# Myosin-Vb (I79_013090) in Cricetulus griseus

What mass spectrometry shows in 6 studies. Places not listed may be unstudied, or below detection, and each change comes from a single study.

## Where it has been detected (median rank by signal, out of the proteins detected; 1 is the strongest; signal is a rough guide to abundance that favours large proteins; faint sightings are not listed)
- CHO-K1GS cells	#270 of 4700 (1 study)
- CHO-K1 cells	#420 of 3700 (4 studies, 240 to 1200)
- CHO cells	#470 of 1100 (1 study)

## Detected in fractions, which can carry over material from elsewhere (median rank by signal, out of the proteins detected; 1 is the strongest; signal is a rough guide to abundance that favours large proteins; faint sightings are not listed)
- CHO cells, subcellular fractions pooled	#330 of 4600 (1 study)